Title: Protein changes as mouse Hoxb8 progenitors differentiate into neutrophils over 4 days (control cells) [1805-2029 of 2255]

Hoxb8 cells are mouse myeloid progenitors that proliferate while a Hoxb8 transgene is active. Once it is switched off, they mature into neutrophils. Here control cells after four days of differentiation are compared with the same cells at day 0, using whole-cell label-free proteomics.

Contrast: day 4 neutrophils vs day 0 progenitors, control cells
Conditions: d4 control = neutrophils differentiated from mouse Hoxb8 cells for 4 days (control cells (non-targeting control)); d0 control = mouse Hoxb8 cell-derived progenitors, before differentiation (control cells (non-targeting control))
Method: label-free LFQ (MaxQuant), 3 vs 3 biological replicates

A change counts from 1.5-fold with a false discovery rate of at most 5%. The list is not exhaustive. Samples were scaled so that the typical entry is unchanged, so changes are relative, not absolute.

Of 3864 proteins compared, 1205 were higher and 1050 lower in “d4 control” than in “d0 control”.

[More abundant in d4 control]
Charged multivesicular body protein 5 (Chmp5): 1.9×, q=0.002
Formin-binding protein 1 (Fnbp1): 1.9×, q=0.0002
Vitamin K epoxide reductase complex subunit 1-like protein 1 (Vkorc1l1): 1.9×, q=0.006
NHL repeat-containing protein 2 (Nhlrc2): 1.9×, q=0.003
Protein-L-isoaspartate(D-aspartate) O-methyltransferase (Pcmt1): 1.9×, q=9e-05
Nck-associated protein 1-like (Nckap1l): 1.9×, q=0.0006
Rho GTPase-activating protein 30 (Arhgap30): 1.9×, q=0.0009
Vacuolar protein sorting-associated protein 29 (Vps29): 1.9×, q=0.0006
Interferon-induced transmembrane protein 3 (Ifitm3): 1.9×, q=0.0009
Ragulator complex protein LAMTOR2 (Lamtor2): 1.9×, q=0.0005
F-actin-capping protein subunit alpha-2 (Capza2): 1.9×, q=0.0003
Transmembrane protein 40 (Tmem40): 1.9×, q=0.01
Cofilin-1 (Cfl1): 1.9×, q=0.001
Exocyst complex component 6 (Exoc6): 1.9×, q=0.003
Deoxyribose-phosphate aldolase (Dera): 1.9×, q=0.002
Serine/threonine-protein kinase TBK1 (Tbk1): 1.9×, q=0.0002
Histone H1.4 (H1-4): 1.9×, q=0.002
Guanine nucleotide-binding protein G(I)/G(S)/G(O) subunit gamma-12 (Gng12): 1.9×, q=0.0002
Adenine phosphoribosyltransferase (Aprt): 1.9×, q=0.02
Proteasome subunit beta type-5 (Psmb5): 1.9×, q=0.005
FGFR1 oncogene partner 2 homolog (Fgfr1op2): 1.9×, q=0.005
WD repeat-containing protein 26 (Wdr26): 1.9×, q=0.003
Pre-mRNA-splicing factor ATP-dependent RNA helicase PRP16 (Dhx38): 1.9×, q=0.0006
Protein zyg-11 homolog B (Zyg11b): 1.9×, q=0.005
Syntaxin-8 (Stx8): 1.9×, q=0.0002
Nicotinamide phosphoribosyltransferase (Nampt): 1.9×, q=0.0002
Ribosomal protein S6 kinase alpha-2 (Rps6ka2): 1.9×, q=0.002
Electrogenic aspartate/glutamate antiporter SLC25A13, mitochondrial (Slc25a13): 1.9×, q=0.001
Dedicator of cytokinesis protein 11 (Dock11): 1.8×, q=0.0003
Engulfment and cell motility protein 1 (Elmo1): 1.8×, q=0.0004
Disks large-associated protein 4 (Dlgap4): 1.8×, q=0.001
Apoptosis-associated speck-like protein containing a CARD (Pycard): 1.8×, q=0.0004
Transmembrane 9 superfamily member 3 (Tm9sf3): 1.8×, q=0.001
AP-3 complex subunit beta-1 (Ap3b1): 1.8×, q=0.0002
Rab5 GDP/GTP exchange factor (Rabgef1): 1.8×, q=0.02
GDH/6PGL endoplasmic bifunctional protein (H6pd): 1.8×, q=0.004
Sigma non-opioid intracellular receptor 1 (Sigmar1): 1.8×, q=0.002
Ubiquitin carboxyl-terminal hydrolase 24 (Usp24): 1.8×, q=0.02
Differentially expressed in FDCP 6 (Def6): 1.8×, q=0.003
Dolichyl-diphosphooligosaccharide--protein glycosyltransferase subunit DAD1 (Dad1): 1.8×, q=0.003
Arylamine N-acetyltransferase 2 (Nat2): 1.8×, q=0.001
Non-selective voltage-gated ion channel VDAC1 (Vdac1): 1.8×, q=0.0004
Zinc finger ZZ-type and EF-hand domain-containing protein 1 (Zzef1): 1.8×, q=0.0009
Aldehyde dehydrogenase family 16 member A1 (Aldh16a1): 1.8×, q=0.0009
Non-selective voltage-gated ion channel VDAC2 (Vdac2): 1.8×, q=0.0001
Phosphoglucomutase-1 (Pgm1): 1.8×, q=0.0002
mRNA (2'-O-methyladenosine-N(6)-)-methyltransferase (Pcif1): 1.8×, q=0.003
Epidermal growth factor receptor substrate 15 (Eps15): 1.8×, q=0.0007
Gamma-glutamyl hydrolase (Ggh): 1.8×, q=0.003
Phosphatidylinositol-3-phosphatase SAC1 (Sacm1l): 1.8×, q=0.003
WD repeat- and FYVE domain-containing protein 4 (Wdfy4): 1.8×, q=0.0006
Low affinity immunoglobulin gamma Fc region receptor II (Fcgr2): 1.8×, q=0.002
Serine/threonine-protein kinase MARK2 (Mark2): 1.8×, q=0.002
Phostensin (Ppp1r18): 1.8×, q=0.0008
Myeloperoxidase (Mpo): 1.8×, q=0.0002
Vacuolar protein sorting-associated protein 45 (Vps45): 1.8×, q=0.002
DENN domain-containing protein 10 (Dennd10): 1.8×, q=0.0005
Exocyst complex component 3 (Exoc3): 1.8×, q=0.003
Non-selective voltage-gated ion channel VDAC3 (Vdac3): 1.8×, q=0.0003
Upstream-binding protein 1 (Ubp1): 1.8×, q=0.002
Acyl-CoA dehydrogenase family member 11 (Acad11): 1.8×, q=0.01
N-acylglucosamine 2-epimerase (Renbp): 1.8×, q=0.007
Ezrin (Ezr): 1.8×, q=0.0008
CTP synthase 2 (Ctps2): 1.8×, q=0.0009
Dedicator of cytokinesis protein 7 (Dock7): 1.8×, q=0.02
CD44 antigen (Cd44): 1.8×, q=0.0006
F-actin-capping protein subunit beta (Capzb): 1.8×, q=8e-05
Sorting nexin-6 (Snx6): 1.8×, q=0.0006
AP-3 complex subunit mu-1 (Ap3m1): 1.8×, q=0.0007
Ras-related protein Rab-10 (Rab10): 1.8×, q=0.0002
Nuclear receptor-binding protein (Nrbp1): 1.8×, q=0.0006
Golgin subfamily A member 7 (Golga7): 1.8×, q=0.001
Hydroxymethylglutaryl-CoA lyase, mitochondrial (Hmgcl): 1.8×, q=0.006
Abl interactor 1 (Abi1): 1.8×, q=0.0005
Dolichyl-diphosphooligosaccharide--protein glycosyltransferase subunit STT3A (Stt3a): 1.8×, q=0.0004
Glycerol-3-phosphate phosphatase (Pgp): 1.8×, q=0.0004
Trafficking protein particle complex subunit 5 (Trappc5): 1.8×, q=0.01
HECT domain E3 ubiquitin protein ligase 4 (Hectd4): 1.8×, q=0.0003
Nuclear factor NF-kappa-B p105 subunit (Nfkb1): 1.8×, q=0.006
Friend leukemia integration 1 transcription factor (Fli1): 1.8×, q=0.0006
Thioredoxin (Txn): 1.8×, q=0.002
Vacuolar protein sorting-associated protein 37A (Vps37a): 1.8×, q=0.01
Protein kish-A (Tmem167a): 1.8×, q=0.005
Cytosolic purine 5'-nucleotidase (Nt5c2): 1.8×, q=0.0008
Rho GTPase-activating protein 15 (Arhgap15): 1.8×, q=0.0002
Regulator of G-protein signaling 18 (Rgs18): 1.8×, q=0.03
Coatomer subunit gamma-2 (Copg2): 1.8×, q=0.0006
HCLS1-binding protein 3 (Hs1bp3): 1.8×, q=0.007
Vesicle transport through interaction with t-SNAREs homolog 1B (Vti1b): 1.8×, q=0.002
Complement component receptor 1-like protein (Cr1l): 1.8×, q=0.004
Alpha-N-acetylgalactosaminidase (Naga): 1.8×, q=0.003
Retinol dehydrogenase 11 (Rdh11): 1.8×, q=0.002
Acyl-coenzyme A thioesterase 8 (Acot8): 1.8×, q=0.004
Hypoxanthine-guanine phosphoribosyltransferase (Hprt1): 1.8×, q=0.0009
SHC-transforming protein 1 (Shc1): 1.7×, q=0.004
Ral GTPase-activating protein subunit beta (Ralgapb): 1.7×, q=0.006
Hepatocyte growth factor (Hgf): 1.7×, q=0.007
ADP-ribosylation factor-like protein 6-interacting protein 6 (Arl6ip6): 1.7×, q=0.03
Krev interaction trapped protein 1 (Krit1): 1.7×, q=0.02
Myotubularin-related protein 5 (Sbf1): 1.7×, q=0.01
Phosphatidylinositol transfer protein alpha isoform (Pitpna): 1.7×, q=0.0002
Interferon-induced transmembrane protein 2 (Ifitm2): 1.7×, q=0.004
CCAAT/enhancer-binding protein beta (Cebpb): 1.7×, q=0.005
Deoxycytidine kinase (Dck): 1.7×, q=0.001
Serine/threonine-protein phosphatase 6 regulatory ankyrin repeat subunit B (Ankrd44): 1.7×, q=0.001
Ankyrin repeat domain-containing protein 13A (Ankrd13a): 1.7×, q=0.001
ATP synthase peripheral stalk subunit b, mitochondrial (Atp5pb): 1.7×, q=0.001
5-aminolevulinate synthase, non-specific, mitochondrial (Alas1): 1.7×, q=0.004
5-formyltetrahydrofolate cyclo-ligase (Mthfs): 1.7×, q=0.002
(3R)-3-hydroxyacyl-CoA dehydrogenase (Hsd17b8): 1.7×, q=0.02
CDGSH iron-sulfur domain-containing protein 2 (Cisd2): 1.7×, q=0.0004
D-glutamate cyclase, mitochondrial (Dglucy): 1.7×, q=0.0009
Sterol-4-alpha-carboxylate 3-dehydrogenase, decarboxylating (Nsdhl): 1.7×, q=0.003

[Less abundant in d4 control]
Ubiquitin-conjugating enzyme E2 E1 (Ube2e1): 1.7×, q=0.005
Protein regulator of cytokinesis 1 (Prc1): 1.7×, q=0.004
U4/U6 small nuclear ribonucleoprotein Prp31 (Prpf31): 1.7×, q=0.002
Nucleoporin NUP35 (Nup35): 1.7×, q=0.004
Negative elongation factor A (Nelfa): 1.7×, q=0.002
Small ribosomal subunit protein mS27 (Mrps27): 1.7×, q=0.0004
ADP-ribosylhydrolase ARH3 (Adprs): 1.7×, q=0.005
Glucosidase 2 subunit beta (Prkcsh): 1.7×, q=0.02
Beta-catenin-like protein 1 (Ctnnbl1): 1.7×, q=0.0006
Remodeling and spacing factor 1 (Rsf1): 1.7×, q=0.009
Scaffold attachment factor B1 (Safb): 1.6×, q=0.0007
D-beta-hydroxybutyrate dehydrogenase, mitochondrial (Bdh1): 1.6×, q=0.005
Pumilio homolog 1 (Pum1): 1.6×, q=0.02
Serine/threonine-protein phosphatase 2A 65 kDa regulatory subunit A beta isoform (Ppp2r1b): 1.6×, q=0.0007
E3 ubiquitin-protein ligase UBR5 (Ubr5): 1.6×, q=0.004
Ubiquitin carboxyl-terminal hydrolase isozyme L5 (Uchl5): 1.6×, q=0.0004
LRP chaperone MESD (Mesd): 1.6×, q=0.007
Eukaryotic translation initiation factor 3 subunit I (Eif3i): 1.6×, q=0.0005
Serine/arginine repetitive matrix protein 1 (Srrm1): 1.6×, q=0.0008
Cleavage and polyadenylation specificity factor subunit 3 (Cpsf3): 1.6×, q=0.002
Proliferation marker protein Ki-67 (Mki67): 1.6×, q=0.0009
Splicing factor 3A subunit 2 (Sf3a2): 1.6×, q=0.01
1-phosphatidylinositol 4,5-bisphosphate phosphodiesterase beta-3 (Plcb3): 1.6×, q=0.004
SUMO-activating enzyme subunit 1 (Sae1): 1.6×, q=0.0009
Transcriptional regulator QRICH1 (Qrich1): 1.6×, q=0.006
Mediator of RNA polymerase II transcription subunit 1 (Med1): 1.6×, q=0.02
DnaJ homolog subfamily B member 1 (Dnajb1): 1.6×, q=0.002
CLIP-associating protein 2 (Clasp2): 1.6×, q=0.008
Ran-specific GTPase-activating protein (Ranbp1): 1.6×, q=0.001
Cold shock domain-containing protein E1 (Csde1): 1.6×, q=0.0007
OCIA domain-containing protein 1 (Ociad1): 1.6×, q=0.03
DNA-directed RNA polymerase II subunit RPB2 (Polr2b): 1.6×, q=0.0008
Prostaglandin E synthase 3 (Ptges3): 1.6×, q=0.001
Elongation factor G, mitochondrial (Gfm1): 1.6×, q=0.002
U6 snRNA-associated Sm-like protein LSm3 (Lsm3): 1.6×, q=0.006
Heat shock 70 kDa protein 4 (Hspa4): 1.6×, q=0.001
B-TFIID TATA-box binding protein associated factor 1 (Btaf1): 1.6×, q=0.002
NADH dehydrogenase [ubiquinone] 1 alpha subcomplex subunit 11 (Ndufa11): 1.6×, q=0.04
Protein O-GlcNAcase (Oga): 1.6×, q=0.03
Ubiquitin-conjugating enzyme E2 R1 (Cdc34): 1.6×, q=0.009
Chromatin assembly factor 1 subunit B (Chaf1b): 1.6×, q=0.02
Negative elongation factor E (Nelfe): 1.6×, q=0.01
Methionine--tRNA ligase, cytoplasmic (Mars1): 1.6×, q=0.0007
Dynamin-like GTPase OPA1, mitochondrial (Opa1): 1.6×, q=0.002
Protein Dr1 (Dr1): 1.6×, q=0.007
116 kDa U5 small nuclear ribonucleoprotein component (Eftud2): 1.6×, q=0.0006
Tubulin-specific chaperone D (Tbcd): 1.6×, q=0.003
General transcription factor IIH subunit 4 (Gtf2h4): 1.6×, q=0.01
NSFL1 cofactor p47 (Nsfl1c): 1.6×, q=0.0006
Serine/threonine-protein phosphatase 2A 56 kDa regulatory subunit epsilon isoform (Ppp2r5e): 1.6×, q=0.002
Staphylococcal nuclease domain-containing protein 1 (Snd1): 1.6×, q=0.0005
Protein LZIC (Lzic): 1.6×, q=0.04
Small nuclear ribonucleoprotein Sm D2 (Snrpd2): 1.6×, q=0.004
SAM domain-containing protein SAMSN-1 (Samsn1): 1.6×, q=0.0005
Large ribosomal subunit protein bL12m (Mrpl12): 1.6×, q=0.009
Bifunctional glutamate/proline--tRNA ligase (Eprs1): 1.6×, q=0.0007
Actin-histidine N-methyltransferase (Setd3): 1.6×, q=0.009
Nucleoside diphosphate kinase B (Nme2): 1.6×, q=0.0009
ATPase family gene 2 protein homolog A (Afg2a): 1.6×, q=0.001
Cysteine--tRNA ligase, cytoplasmic (Cars1): 1.6×, q=0.002
S-phase kinase-associated protein 1 (Skp1): 1.6×, q=0.002
Ubiquinol-cytochrome c reductase complex assembly factor 1 (Uqcc1): 1.6×, q=0.03
Poly(rC)-binding protein 1 (Pcbp1): 1.6×, q=0.0002
Nuclear inhibitor of protein phosphatase 1 (Ppp1r8): 1.6×, q=0.005
Small ubiquitin-related modifier 1 (Sumo1): 1.6×, q=0.001
Large ribosomal subunit protein eL28 (Rpl28): 1.6×, q=0.002
Splicing factor 3B subunit 5 (Sf3b5): 1.6×, q=0.003
Protein FAM50A (Fam50a): 1.6×, q=0.004
DNA-directed RNA polymerase II subunit RPB1 (Polr2a): 1.6×, q=0.001
E3 ubiquitin-protein ligase RNF114 (Rnf114): 1.6×, q=0.01
Prefoldin subunit 5 (Pfdn5): 1.6×, q=0.0006
Ataxin-3 (Atxn3): 1.6×, q=0.02
Large ribosomal subunit protein mL65 (Mrps30): 1.6×, q=0.009
Polyadenylate-binding protein 1 (Pabpc1): 1.6×, q=0.0005
Isocitrate dehydrogenase [NADP], mitochondrial (Idh2): 1.6×, q=0.003
Intermembrane lipid transfer protein VPS13A (Vps13a): 1.6×, q=0.02
Succinate dehydrogenase [ubiquinone] iron-sulfur subunit, mitochondrial (Sdhb): 1.6×, q=0.008
Adenosine 5'-monophosphoramidase HINT1 (Hint1): 1.6×, q=0.0004
Leucine-rich PPR motif-containing protein, mitochondrial (Lrpprc): 1.6×, q=0.005
Eukaryotic translation initiation factor 3 subunit A (Eif3a): 1.6×, q=0.002
CTD small phosphatase-like protein 2 (Ctdspl2): 1.6×, q=0.003
7-methylguanosine phosphate-specific 5'-nucleotidase (Nt5c3b): 1.6×, q=0.002
Prefoldin subunit 3 (Vbp1): 1.6×, q=0.004
Serine/arginine-rich splicing factor 9 (Srsf9): 1.6×, q=0.002
Density-regulated protein (Denr): 1.6×, q=0.002
Small ribosomal subunit protein mS29 (Dap3): 1.6×, q=0.01
Casein kinase II subunit beta (Csnk2b): 1.6×, q=0.001
RNA-binding protein 25 (Rbm25): 1.6×, q=0.0004
Pumilio homolog 2 (Pum2): 1.6×, q=0.001
Putative RNA-binding protein Luc7-like 2 (Luc7l2): 1.6×, q=0.02
Large ribosomal subunit protein mL46 (Mrpl46): 1.6×, q=0.02
Chromobox protein homolog 5 (Cbx5): 1.6×, q=0.0009
Membrane-associated progesterone receptor component 1 (Pgrmc1): 1.6×, q=0.007
DDB1- and CUL4-associated factor 7 (Dcaf7): 1.6×, q=0.009
Serine/arginine-rich splicing factor 2 (Srsf2): 1.6×, q=0.0008
Heterogeneous nuclear ribonucleoprotein K (Hnrnpk): 1.6×, q=0.0005
ATP-dependent RNA helicase DDX19A (Ddx19a): 1.6×, q=0.002
Tubulin-specific chaperone C (Tbcc): 1.6×, q=0.007
Exosome RNA helicase MTR4 (Mtrex): 1.6×, q=0.002
Acetyl-CoA carboxylase 1 (Acaca): 1.6×, q=0.002
Integrator complex subunit 1 (Ints1): 1.6×, q=0.007
Nuclear transcription factor Y subunit alpha (Nfya): 1.6×, q=0.006
Periodic tryptophan protein 1 homolog (Pwp1): 1.6×, q=0.02
Exportin-2 (Cse1l): 1.6×, q=0.001
Poly(RC) binding protein 2 (Pcbp2): 1.6×, q=0.0007
CD2 antigen cytoplasmic tail-binding protein 2 (Cd2bp2): 1.6×, q=0.05
SUMO-activating enzyme subunit 2 (Uba2): 1.6×, q=0.0008
Polyglutamine-binding protein 1 (Pqbp1): 1.6×, q=0.02
Sorting nexin-5 (Snx5): 1.5×, q=0.001
General transcription factor 3C polypeptide 4 (Gtf3c4): 1.5×, q=0.01
Large ribosomal subunit protein eL33 (Rpl35a): 1.5×, q=0.01
Zinc finger protein ubi-d4 (Dpf2): 1.5×, q=0.004